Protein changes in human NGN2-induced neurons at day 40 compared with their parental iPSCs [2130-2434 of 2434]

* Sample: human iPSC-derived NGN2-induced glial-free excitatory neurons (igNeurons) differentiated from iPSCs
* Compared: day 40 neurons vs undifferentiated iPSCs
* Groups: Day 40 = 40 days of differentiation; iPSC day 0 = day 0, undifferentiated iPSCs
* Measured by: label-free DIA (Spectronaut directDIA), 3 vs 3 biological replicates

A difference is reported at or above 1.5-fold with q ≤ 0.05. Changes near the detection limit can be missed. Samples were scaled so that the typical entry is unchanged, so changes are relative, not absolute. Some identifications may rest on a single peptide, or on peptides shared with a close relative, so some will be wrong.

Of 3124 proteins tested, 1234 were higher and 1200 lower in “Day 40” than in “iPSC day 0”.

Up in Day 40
* SNX12; 2x
* ATP6AP1; 2x
* PPP2R5D; 2x
* ACTR2; 2x
* UCHL5; 1.9x
* EEF1A2; 1.9x
* FIS1; 1.9x
* GPI; 1.9x
* PPP2R5E; 1.9x
* HDHD2; 1.9x
* ARPC3; 1.9x
* PRDX3; 1.9x
* PPME1; 1.9x
* PRKAA1; 1.9x
* ACTL6A; 1.9x
* DIABLO; 1.9x
* BRSK2; 1.9x
* PAK2; 1.9x
* AKR7A2; 1.9x
* MAPRE1; 1.9x
* ATG9A; 1.9x
* FABP5; 1.9x
* VBP1; 1.9x
* C2CD5; 1.9x
* GPD2; 1.9x
* GLOD4; 1.9x
* TUBB4B; 1.9x
* PDHB; 1.9x
* MT-CO2; 1.9x
* TXN; 1.9x
* BRK1; 1.9x
* ATG7; 1.9x
* PFKL; 1.9x
* EHBP1; 1.9x
* RAB21; 1.9x
* PGK1; 1.9x
* ME2; 1.9x
* COX5B; 1.9x
* FARSA; 1.9x
* TWF2; 1.9x
* PAWR; 1.9x
* NDUFA4; 1.9x
* EXOC3; 1.8x
* ZYG11B; 1.8x
* VKORC1L1; 1.8x
* OSBPL8; 1.8x
* EXOC5; 1.8x
* AIFM1; 1.8x
* COX5A; 1.8x
* PPP1CB; 1.8x
* FAF2; 1.8x
* SDHB; 1.8x
* AP1M1; 1.8x
* ABRAXAS2; 1.8x
* CAPZA2; 1.8x
* STRN3; 1.8x
* SNF8; 1.8x
* TSC1; 1.8x
* SRI; 1.8x
* ETHE1; 1.8x
* CUL2; 1.8x
* IRGQ; 1.8x
* RNH1; 1.7x
* IGBP1; 1.7x
* STAT3; 1.7x
* PLCL2; 1.7x
* UBQLN1; 1.7x
* COX6C; 1.7x
* PREB; 1.7x
* DAGLB; 1.7x
* AKR1A1; 1.7x
* TUBB6; 1.7x
* PPP2R1A; 1.7x
* CAND1; 1.7x
* FAM3C; 1.7x
* ALDH4A1; 1.7x
* NQO2; 1.7x
* EML4; 1.7x
* NFU1; 1.7x
* GSTO1; 1.7x
* ADGRL2; 1.7x
* YWHAE; 1.7x
* RRAS2; 1.7x
* UBE2Z; 1.7x
* SLK; 1.7x
* TMEM106B; 1.7x
* ACSL3; 1.7x
* CAPZA1; 1.7x
* CYFIP1; 1.7x
* GNL1; 1.7x
* ORC4; 1.7x
* NBAS; 1.7x
* CRK; 1.7x
* SGTA; 1.7x
* YIPF5; 1.7x
* LMAN1; 1.7x
* FKBP1A; 1.7x
* NUCB2; 1.7x
* VAC14; 1.7x
* HSD17B10; 1.7x
* L2HGDH; 1.7x
* CAPZB; 1.7x
* SNX6; 1.7x
* LRRC40; 1.7x
* DENR; 1.6x
* EPN2; 1.6x
* TFG; 1.6x
* NDUFAF4; 1.6x
* CAB39; 1.6x
* POTEI; 1.6x
* MAP4; 1.6x
* AFG3L2; 1.6x
* COX4I1; 1.6x
* MACF1; 1.6x
* GNAI2; 1.6x
* LCMT1; 1.6x
* SH3GL1; 1.6x
* HNRNPH2; 1.6x
* GAPVD1; 1.6x
* FABP3; 1.6x
* ECSIT; 1.6x
* PCSK1N; 1.6x
* PITPNA; 1.6x
* TAF15; 1.6x
* ANKS1A; 1.6x
* CPD; 1.6x
* ANLN; 1.6x
* CLTA; 1.6x
* RAB3GAP1; 1.6x
* OLA1; 1.6x
* MARK2; 1.6x
* NRAS; 1.6x
* ARL3; 1.6x
* CIRBP; 1.6x
* FARSB; 1.6x
* PREP; 1.6x
* RHEB; 1.6x
* NISCH; 1.6x
* KIF5B; 1.6x
* CTR9; 1.6x
* RAB3D; 1.6x
* TRNT1; 1.6x
* ARHGEF9; 1.6x
* SUMF2; 1.6x
* GNA13; 1.6x
* SNX3; 1.6x
* ARF4; 1.6x
* EIF4G3; 1.6x
* PDE12; 1.6x
* ATP1B3; 1.5x
* PARK7; 1.5x
* BTBD17; 1.5x
* VARS1; 1.5x
* FLII; 1.5x
* HLA-A; 1.5x
* HSP90AA1; 1.5x
* AKR1B1; 1.5x
* SLC25A5; 1.5x
* TMEM245; 1.5x
* BCAM; 1.5x
* MTMR2; 1.5x
* NAA35; 1.5x
* SLC25A6; 1.5x
* EPHA3; 1.5x
* RDH11; 1.5x
* PTPA; 1.5x
* EXOC7; 1.5x
* ARF5; 1.5x
* RAB25; 1.5x
* IPO9; 1.5x
* CHCHD3; 1.5x

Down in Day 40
* CNPY2; 1.8x
* ARFGEF1; 1.8x
* SUMO2; 1.8x
* GMPPB; 1.8x
* RTRAF; 1.8x
* ITM2C; 1.8x
* SEMA4D; 1.8x
* FNTA; 1.8x
* UBE2E2; 1.8x
* CSNK2A1; 1.8x
* HOOK1; 1.8x
* MTOR; 1.8x
* BAG6; 1.8x
* SEPTIN9; 1.8x
* RAI14; 1.8x
* PPID; 1.8x
* ZW10; 1.8x
* NUP43; 1.8x
* LSM8; 1.8x
* UBAP2L; 1.8x
* DERL1; 1.8x
* SIRT2; 1.8x
* TTC1; 1.8x
* YARS2; 1.8x
* FAM136A; 1.8x
* LARS1; 1.7x
* PSMD6; 1.7x
* BCLAF1; 1.7x
* CYP51A1; 1.7x
* EEF1B2; 1.7x
* MYL6; 1.7x
* OSGEP; 1.7x
* SMARCA4; 1.7x
* UBE2H; 1.7x
* RABL6; 1.7x
* ZMYND8; 1.7x
* TRAP1; 1.7x
* HNRNPC; 1.7x
* MRI1; 1.7x
* NME2; 1.7x
* COPE; 1.7x
* CTPS1; 1.7x
* NMT1; 1.7x
* SEC11A; 1.7x
* ACAT2; 1.7x
* PRKCI; 1.7x
* TNKS1BP1; 1.7x
* PUM1; 1.7x
* PDCD10; 1.7x
* IDI1; 1.7x
* MBOAT7; 1.7x
* PRPF19; 1.7x
* PSMD11; 1.7x
* SEC63; 1.7x
* RCN1; 1.7x
* DNAJC10; 1.7x
* CBX1; 1.7x
* LSM2; 1.7x
* LMNB2; 1.7x
* TIMM13; 1.7x
* MMS19; 1.7x
* COA7; 1.7x
* HNRNPA3; 1.7x
* MATR3; 1.7x
* PPP4R1; 1.7x
* MCCC2; 1.7x
* SNCB; 1.7x
* HNRNPL; 1.7x
* HLA-C; 1.7x
* PTGES3; 1.7x
* SCLY; 1.7x
* RAB8A; 1.7x
* GGCT; 1.7x
* ATL2; 1.7x
* MRPS23; 1.6x
* USP7; 1.6x
* SNRPF; 1.6x
* IDH1; 1.6x
* MAOA; 1.6x
* RBFOX2; 1.6x
* BAIAP2L1; 1.6x
* NUP205; 1.6x
* FTH1; 1.6x
* HNRNPD; 1.6x
* TXNDC9; 1.6x
* STOM; 1.6x
* CBL; 1.6x
* STT3B; 1.6x
* MRPS9; 1.6x
* DDX1; 1.6x
* WDR6; 1.6x
* MRPS2; 1.6x
* PLCG1; 1.6x
* TPM1; 1.6x
* DDI2; 1.6x
* ALDH16A1; 1.6x
* ARMT1; 1.6x
* WDFY1; 1.6x
* COPB2; 1.6x
* PPP2R1B; 1.6x
* NAMPT; 1.6x
* RUVBL2; 1.6x
* RAE1; 1.6x
* HEATR6; 1.6x
* NLN; 1.6x
* SEC13; 1.6x
* MPHOSPH10; 1.6x
* MEST; 1.6x
* FKBP3; 1.6x
* LDHB; 1.6x
* MARS1; 1.6x
* DAPK1; 1.6x
* GOLM1; 1.6x
* XPO7; 1.6x
* TRA2B; 1.6x
* BSG; 1.6x
* GDAP1L1; 1.6x
* SSR4; 1.6x
* APEH; 1.6x
* PPIL1; 1.6x
* SURF4; 1.5x
* TPM3; 1.5x
* ZFAND5; 1.5x
* CSNK2A2; 1.5x
* RPN1; 1.5x
* TPRKB; 1.5x
* ERLIN2; 1.5x
* RTF1; 1.5x
* PSMC3; 1.5x
* ZMPSTE24; 1.5x
* SARS2; 1.5x
* ADRM1; 1.5x
* SRPRB; 1.5x
* YARS1; 1.5x